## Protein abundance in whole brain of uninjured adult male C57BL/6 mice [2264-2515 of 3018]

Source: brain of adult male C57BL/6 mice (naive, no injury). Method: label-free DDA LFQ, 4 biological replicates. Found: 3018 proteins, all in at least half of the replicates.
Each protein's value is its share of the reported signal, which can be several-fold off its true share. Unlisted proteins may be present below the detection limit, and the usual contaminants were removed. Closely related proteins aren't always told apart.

  Exoc6b, Exocyst complex component 6B — 14 ppm
  Atp9a, Probable phospholipid-transporting ATPase IIA — 14 ppm
  Timm8b, Mitochondrial import inner membrane translocase subunit Tim8 B — 14 ppm
  Cd99l2, CD99 antigen-like protein 2 — 14 ppm
  Fmnl1, Formin-like protein 1 — 14 ppm
  Copg1, Coatomer subunit gamma-1 — 14 ppm
  Svop, Synaptic vesicle 2-related protein — 14 ppm
  Chm, Rab proteins geranylgeranyltransferase component A 1 — 14 ppm
  Adrm1, Proteasomal ubiquitin receptor ADRM1 — 13 ppm
  Slc27a1, Long-chain fatty acid transport protein 1 — 13 ppm
  Vti1b, Vesicle transport through interaction with t-SNAREs homolog 1B — 13 ppm
  Ppfia2, Liprin-alpha-2 — 13 ppm
  Tagln2, Transgelin-2 — 13 ppm
  Sf3a3, Splicing factor 3A subunit 3 — 13 ppm
  Mlec, Malectin — 13 ppm
  Plxna1, Plexin-A1 — 13 ppm
  Vps4a, Vacuolar protein sorting-associated protein 4A — 13 ppm
  Gbe1, 1,4-alpha-glucan-branching enzyme — 13 ppm
  Trp53i11, Tumor protein p53-inducible protein 11 — 13 ppm
  Khdrbs3, KH domain-containing, RNA-binding, signal transduction-associated protein 3 — 13 ppm
  Nomo1, BOS complex subunit NOMO1 — 13 ppm
  Timm22, Mitochondrial import inner membrane translocase subunit Tim22 — 13 ppm
  Ap1s1, AP-1 complex subunit sigma-1A — 13 ppm
  Chid1, Chitinase domain-containing protein 1 — 13 ppm
  Pls1, Plastin-1 — 13 ppm
  Wdr77, Methylosome protein WDR77 — 13 ppm
  Eef1e1, Eukaryotic translation elongation factor 1 epsilon-1 — 13 ppm
  Nt5c3a, Cytosolic 5'-nucleotidase 3A — 13 ppm
  Sgsm1, Small G protein signaling modulator 1 — 13 ppm
  Impdh2, Inosine-5'-monophosphate dehydrogenase 2 — 13 ppm
  Trappc6b, Trafficking protein particle complex subunit 6B — 13 ppm
  Pycr2, Pyrroline-5-carboxylate reductase 2 — 13 ppm
  Opa3, Optic atrophy 3 protein homolog — 13 ppm
  Dgkh, Diacylglycerol kinase eta — 13 ppm
  Tjp2, Tight junction protein 2 — 13 ppm
  Pfdn1, Prefoldin subunit 1 — 13 ppm
  U2af1, Splicing factor U2AF 35 kDa subunit — 13 ppm
  Gnpda2, Glucosamine-6-phosphate deaminase 2 — 13 ppm
  Msn, Moesin — 13 ppm
  Magoh/Magohb, Protein mago nashi homolog — 13 ppm
  Ggct, Gamma-glutamylcyclotransferase — 13 ppm
  Ttll12, Tubulin--tyrosine ligase-like protein 12 — 13 ppm
  Wipi2, WD repeat domain phosphoinositide-interacting protein 2 — 12 ppm
  Copg2, Coatomer subunit gamma-2 — 12 ppm
  Trappc10, Trafficking protein particle complex subunit 10 — 12 ppm
  Lpgat1, Acyl-CoA:lysophosphatidylglycerol acyltransferase 1 — 12 ppm
  Rad23a, UV excision repair protein RAD23 homolog A — 12 ppm
  Rpl19, Large ribosomal subunit protein eL19 — 12 ppm
  Kifbp, KIF-binding protein — 12 ppm
  Timm29, Mitochondrial import inner membrane translocase subunit Tim29 — 12 ppm
  Get4, Golgi to ER traffic protein 4 homolog — 12 ppm
  Pgam2, Phosphoglycerate mutase 2 — 12 ppm
  Inf2, Inverted formin-2 — 12 ppm
  Creld1, Protein disulfide isomerase Creld1 — 12 ppm
  Elmo1, Engulfment and cell motility protein 1 — 12 ppm
  Chmp7, Charged multivesicular body protein 7 — 12 ppm
  Plch2, 1-phosphatidylinositol 4,5-bisphosphate phosphodiesterase eta-2 — 12 ppm
  Tenm2, Teneurin-2 — 12 ppm
  Ero1a, ERO1-like protein alpha — 12 ppm
  Hecw1, E3 ubiquitin-protein ligase HECW1 — 12 ppm
  Tceal5, Transcription elongation factor A protein-like 5 — 12 ppm
  Uimc1, BRCA1-A complex subunit RAP80 — 12 ppm
  Vps52, Vacuolar protein sorting-associated protein 52 homolog — 12 ppm
  Slc7a5, Large neutral amino acids transporter small subunit 1 — 12 ppm
  Ppp2r5a, Serine/threonine-protein phosphatase 2A 56 kDa regulatory subunit alpha isoform — 12 ppm
  Prune2, Protein prune homolog 2 — 12 ppm
  Lztfl1, Leucine zipper transcription factor-like protein 1 — 12 ppm
  Adissp, Adipose-secreted signaling protein — 12 ppm
  Ubap2l, Ubiquitin-associated protein 2-like — 12 ppm
  C1qb, Complement C1q subcomponent subunit B — 12 ppm
  Pank4, 4'-phosphopantetheine phosphatase — 12 ppm
  Gjc3, Gap junction gamma-3 protein — 12 ppm
  Pdpr, Pyruvate dehydrogenase phosphatase regulatory subunit, mitochondrial — 12 ppm
  Nrbp2, Nuclear receptor-binding protein 2 — 12 ppm
  Rabggtb, Geranylgeranyl transferase type-2 subunit beta — 12 ppm
  Tra2b, Transformer-2 protein homolog beta — 12 ppm
  Wipf3, WAS/WASL-interacting protein family member 3 — 12 ppm
  Pgrmc2, Membrane-associated progesterone receptor component 2 — 12 ppm
  Mien1, Migration and invasion enhancer 1 — 12 ppm
  Bzw1, eIF5-mimic protein 2 — 12 ppm
  Cbr4, 3-oxoacyl-[acyl-carrier-protein] reductase — 12 ppm
  Chmp6, Charged multivesicular body protein 6 — 12 ppm
  Jam3, Junctional adhesion molecule C — 12 ppm
  Gclm, Glutamate--cysteine ligase regulatory subunit — 12 ppm
  Isca2, Iron-sulfur cluster assembly 2 homolog, mitochondrial — 12 ppm
  Ca4, Carbonic anhydrase 4 — 12 ppm
  Cops9, COP9 signalosome complex subunit 9 — 12 ppm
  Arhgef9, Rho guanine nucleotide exchange factor 9 — 12 ppm
  Lrpap1, Alpha-2-macroglobulin receptor-associated protein — 12 ppm
  Apbb1, Amyloid beta precursor protein binding family B member 1 — 12 ppm
  Smyd5, Protein-lysine N-trimethyltransferase SMYD5 — 12 ppm
  Pam, Peptidyl-glycine alpha-amidating monooxygenase — 12 ppm
  Rpl34, Large ribosomal subunit protein eL34 — 12 ppm
  Daam2, Disheveled-associated activator of morphogenesis 2 — 12 ppm
  Mri1, Methylthioribose-1-phosphate isomerase — 11 ppm
  Itgav, Integrin alpha-V — 11 ppm
  Dpp9, Dipeptidyl peptidase 9 — 11 ppm
  Ildr2, Immunoglobulin-like domain-containing receptor 2 — 11 ppm
  Gucy1a1, Guanylate cyclase soluble subunit alpha-1 — 11 ppm
  Arhgap26, Rho GTPase-activating protein 26 — 11 ppm
  Fxr1, RNA-binding protein FXR1 — 11 ppm
  Agrn, Agrin — 11 ppm
  Akr1e2, 1,5-anhydro-D-fructose reductase — 11 ppm
  Agfg2, Arf-GAP domain and FG repeat-containing protein 2 — 11 ppm
  Gsdme, Gasdermin-E — 11 ppm
  Trim32, E3 ubiquitin-protein ligase TRIM32 — 11 ppm
  Crat, Carnitine O-acetyltransferase — 11 ppm
  Enah, Protein enabled homolog — 11 ppm
  Map2k6, Dual specificity mitogen-activated protein kinase kinase 6 — 11 ppm
  Flna, Filamin-A — 11 ppm
  S1pr1, Sphingosine 1-phosphate receptor 1 — 11 ppm
  Gcn1, Stalled ribosome sensor GCN1 — 11 ppm
  Araf, Serine/threonine-protein kinase A-Raf — 11 ppm
  Sugp2, SURP and G-patch domain-containing protein 2 — 11 ppm
  Irgq, Immunity-related GTPase family Q protein — 11 ppm
  Ado, 2-aminoethanethiol dioxygenase — 11 ppm
  Plbd2, Putative phospholipase B-like 2 — 11 ppm
  Pgam5, Serine/threonine-protein phosphatase PGAM5, mitochondrial — 11 ppm
  Itih3, Inter-alpha-trypsin inhibitor heavy chain H3 — 11 ppm
  Tbc1d17, TBC1 domain family member 17 — 11 ppm
  Nt5m, 5'(3')-deoxyribonucleotidase, mitochondrial — 11 ppm
  Kcna6, Potassium voltage-gated channel subfamily A member 6 — 11 ppm
  Hebp1, Heme-binding protein 1 — 11 ppm
  Stxbp3, Syntaxin-binding protein 3 — 11 ppm
  Them6, Protein THEM6 — 11 ppm
  Pmpca, Mitochondrial-processing peptidase subunit alpha — 11 ppm
  Cpt1a, Carnitine O-palmitoyltransferase 1, liver isoform — 11 ppm
  Cdk18, Cyclin-dependent kinase 18 — 11 ppm
  Purg, Purine-rich element-binding protein gamma — 11 ppm
  Gcdh, Glutaryl-CoA dehydrogenase, mitochondrial — 11 ppm
  Snrpa1, U2 small nuclear ribonucleoprotein A' — 11 ppm
  Sdcbp, Syntenin-1 — 11 ppm
  Carm1, Histone-arginine methyltransferase CARM1 — 11 ppm
  Rbm8a, RNA-binding protein 8A — 11 ppm
  Tesc, Calcineurin B homologous protein 3 — 11 ppm
  Stx16, Syntaxin-16 — 11 ppm
  Pmpcb, Mitochondrial-processing peptidase subunit beta — 11 ppm
  Slc4a7, Sodium bicarbonate cotransporter 3 — 11 ppm
  Zw10, Centromere/kinetochore protein zw10 homolog — 11 ppm
  Mcee, Methylmalonyl-CoA epimerase, mitochondrial — 11 ppm
  Chchd2, Coiled-coil-helix-coiled-coil-helix domain-containing protein 2 — 11 ppm
  Acap2, Arf-GAP with coiled-coil, ANK repeat and PH domain-containing protein 2 — 11 ppm
  C1qc, Complement C1q subcomponent subunit C — 11 ppm
  Tsr2, Pre-rRNA-processing protein TSR2 homolog — 11 ppm
  Emb, Embigin — 11 ppm
  Eif6, Eukaryotic translation initiation factor 6 — 11 ppm
  C2cd4c, C2 calcium-dependent domain-containing protein 4C — 11 ppm
  Adprs, ADP-ribosylhydrolase ARH3 — 11 ppm
  Rab8a, Ras-related protein Rab-8A — 11 ppm
  Cpm, Carboxypeptidase M — 10 ppm
  Trmt112, Multifunctional methyltransferase subunit TRM112-like protein — 10 ppm
  Wdr44, WD repeat-containing protein 44 — 10 ppm
  Bag4, BAG family molecular chaperone regulator 4 — 10 ppm
  Fbl, rRNA 2'-O-methyltransferase fibrillarin — 10 ppm
  Uqcc1, Ubiquinol-cytochrome c reductase complex assembly factor 1 — 10 ppm
  Msra, Mitochondrial peptide methionine sulfoxide reductase — 10 ppm
  Usp39, Ubiquitin carboxyl-terminal hydrolase 39 — 10 ppm
  Mtmr7, Phosphatidylinositol-3-phosphate phosphatase MTMR7 — 10 ppm
  Plin3, Perilipin-3 — 10 ppm
  Akr1b7, Aldo-keto reductase family 1 member B7 — 10 ppm
  Rgs14, Regulator of G-protein signaling 14 — 10 ppm
  Rabgap1, Rab GTPase-activating protein 1 — 10 ppm
  Abhd14b, Putative protein-lysine deacylase ABHD14B — 10 ppm
  Emc8, ER membrane protein complex subunit 8 — 10 ppm
  Bckdhb, 2-oxoisovalerate dehydrogenase subunit beta, mitochondrial — 10 ppm
  Gmppb, Mannose-1-phosphate guanylyltransferase catalytic subunit beta — 10 ppm
  Ggact, Gamma-glutamylaminecyclotransferase — 10 ppm
  Trappc9, Trafficking protein particle complex subunit 9 — 10 ppm
  Ech1, Delta(3,5)-Delta(2,4)-dienoyl-CoA isomerase, mitochondrial — 10 ppm
  Gria4, Glutamate receptor 4 — 10 ppm
  Rbm25, RNA-binding protein 25 — 10 ppm
  Armc8, Armadillo repeat-containing protein 8 — 10 ppm
  Mobp, Myelin-associated oligodendrocyte basic protein — 10 ppm
  Stt3b, Dolichyl-diphosphooligosaccharide--protein glycosyltransferase subunit STT3B — 10 ppm
  Cfap418, Cilia- and flagella-associated protein 418 — 10 ppm
  Fmn2, Formin-2 — 9.9 ppm
  Lsm2, U6 snRNA-associated Sm-like protein LSm2 — 9.9 ppm
  Gprc5b, G-protein coupled receptor family C group 5 member B — 9.9 ppm
  Nedd4l, E3 ubiquitin-protein ligase NEDD4-like — 9.9 ppm
  Lhpp, Phospholysine phosphohistidine inorganic pyrophosphate phosphatase — 9.9 ppm
  Rras2, Ras-related protein R-Ras2 — 9.9 ppm
  Brinp1, BMP/retinoic acid-inducible neural-specific protein 1 — 9.8 ppm
  Pdk1, [Pyruvate dehydrogenase (acetyl-transferring)] kinase isozyme 1, mitochondrial — 9.8 ppm
  Lrrc4b, Leucine-rich repeat-containing protein 4B — 9.8 ppm
  Taok1, Serine/threonine-protein kinase TAO1 — 9.8 ppm
  Cpped1, Serine/threonine-protein phosphatase CPPED1 — 9.8 ppm
  Taok2, Serine/threonine-protein kinase TAO2 — 9.8 ppm
  Anxa3, Annexin A3 — 9.8 ppm
  Prmt8, Protein arginine N-methyltransferase 8 — 9.7 ppm
  Map2k2, Dual specificity mitogen-activated protein kinase kinase 2 — 9.7 ppm
  Ttr, Transthyretin — 9.7 ppm
  Rp2, Protein XRP2 — 9.7 ppm
  Srp68, Signal recognition particle subunit SRP68 — 9.6 ppm
  Rab6a, Ras-related protein Rab-6A — 9.6 ppm
  Camsap3, Calmodulin-regulated spectrin-associated protein 3 — 9.6 ppm
  Reps1, RalBP1-associated Eps domain-containing protein 1 — 9.6 ppm
  Iqsec3, IQ motif and SEC7 domain-containing protein 3 — 9.6 ppm
  Srrt, Serrate RNA effector molecule homolog — 9.6 ppm
  Gabrb1, Gamma-aminobutyric acid receptor subunit beta-1 — 9.6 ppm
  Wdfy3, WD repeat and FYVE domain-containing protein 3 — 9.6 ppm
  Urod, Uroporphyrinogen decarboxylase — 9.6 ppm
  Abcb1a, ATP-dependent translocase ABCB1 — 9.5 ppm
  Dek, Protein DEK — 9.5 ppm
  Sec23ip, SEC23-interacting protein — 9.5 ppm
  Ca14, Carbonic anhydrase 14 — 9.5 ppm
  Lamp2, Lysosome-associated membrane glycoprotein 2 — 9.5 ppm
  Lamp1, Lysosome-associated membrane glycoprotein 1 — 9.5 ppm
  Babam2, BRISC and BRCA1-A complex member 2 — 9.5 ppm
  Cdk14, Cyclin-dependent kinase 14 — 9.5 ppm
  Pycr3, Pyrroline-5-carboxylate reductase 3 — 9.5 ppm
  Nop56, Nucleolar protein 56 — 9.5 ppm
  Aprt, Adenine phosphoribosyltransferase — 9.4 ppm
  Abraxas2, BRISC complex subunit Abraxas 2 — 9.4 ppm
  Actl6b, Actin-like protein 6B — 9.4 ppm
  Emd, Emerin — 9.4 ppm
  Carmil2, Capping protein, Arp2/3 and myosin-I linker protein 2 — 9.4 ppm
  Myo1b, Unconventional myosin-Ib — 9.4 ppm
  Tnks1bp1, 182 kDa tankyrase-1-binding protein — 9.4 ppm
  Nwd2, NACHT and WD repeat domain-containing protein 2 — 9.3 ppm
  Dag1, Dystroglycan 1 — 9.3 ppm
  Vwa8, von Willebrand factor A domain-containing protein 8 — 9.3 ppm
  Pigs, GPI-anchor transamidase component PIGS — 9.3 ppm
  Ssr4, Translocon-associated protein subunit delta — 9.3 ppm
  Traf3, TNF receptor-associated factor 3 — 9.2 ppm
  Rdh14, Retinol dehydrogenase 14 — 9.2 ppm
  Ccdc22, Coiled-coil domain-containing protein 22 — 9.2 ppm
  Sf3a1, Splicing factor 3A subunit 1 — 9.2 ppm
  Slc18a2, Synaptic vesicular amine transporter — 9.1 ppm
  Specc1, Cytospin-B — 9.1 ppm
  Btbd8, BTB/POZ domain-containing protein 8 — 9.1 ppm
  Dpm1, Dolichol-phosphate mannosyltransferase subunit 1 — 9.1 ppm
  Macrod2, ADP-ribose glycohydrolase MACROD2 — 9.1 ppm
  Setd3, Actin-histidine N-methyltransferase — 9 ppm
  Fry, Protein furry homolog — 9 ppm
  Ppp2r5b, Serine/threonine-protein phosphatase 2A 56 kDa regulatory subunit beta isoform — 9 ppm
  Ndufaf3, NADH dehydrogenase [ubiquinone] 1 alpha subcomplex assembly factor 3 — 9 ppm
  Ppp4c, Serine/threonine-protein phosphatase 4 catalytic subunit — 9 ppm
  Eif5b, Eukaryotic translation initiation factor 5B — 9 ppm
  Pcbd1, Pterin-4-alpha-carbinolamine dehydratase — 9 ppm
  Adgrb3, Adhesion G protein-coupled receptor B3 — 8.9 ppm
  Lsm3, U6 snRNA-associated Sm-like protein LSm3 — 8.9 ppm
  Ckap4, Cytoskeleton-associated protein 4 — 8.9 ppm
  Lnpep, Leucyl-cystinyl aminopeptidase — 8.9 ppm
  Kyat3, Kynurenine--oxoglutarate transaminase 3 — 8.9 ppm
  Actbl2, Beta-actin-like protein 2 — 8.8 ppm
  Bri3bp, BRI3-binding protein — 8.8 ppm
  Plcd1, 1-phosphatidylinositol 4,5-bisphosphate phosphodiesterase delta-1 — 8.7 ppm
  Shisa7, Protein shisa-7 — 8.7 ppm
  Rps6ka2, Ribosomal protein S6 kinase alpha-2 — 8.7 ppm
  Sirt5, NAD-dependent protein deacylase sirtuin-5, mitochondrial — 8.7 ppm
  Gfra2, GDNF family receptor alpha-2 — 8.7 ppm
  Pgbd5, PiggyBac transposable element-derived protein 5 — 8.7 ppm